Zymomonas mobilis ZMO1686 – tRNA synthetase class II (G H P and S)

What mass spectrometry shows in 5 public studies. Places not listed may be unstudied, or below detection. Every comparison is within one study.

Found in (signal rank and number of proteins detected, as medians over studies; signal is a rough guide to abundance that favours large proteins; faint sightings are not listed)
cultured cells | #230 of 1500 (5 studies, 180 to 310)

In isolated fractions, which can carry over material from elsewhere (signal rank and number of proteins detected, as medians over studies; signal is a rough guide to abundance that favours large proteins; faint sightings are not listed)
cultured cells, culture medium | #230 of 1200 (1 study)

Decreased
cellobiose-adapted growth vs glucose growth — extracellular fraction (culture supernatant) of Zymomonas mobilis ZM4 expressing Caulobacter crescentus glycosyl hydrolase GH3 — 1.9-fold (n=3)
sucrose-adapted growth vs glucose growth — extracellular fraction (culture supernatant) of Zymomonas mobilis ZM4 expressing Caulobacter crescentus glycosyl hydrolase GH3 — 1.7-fold (n=3)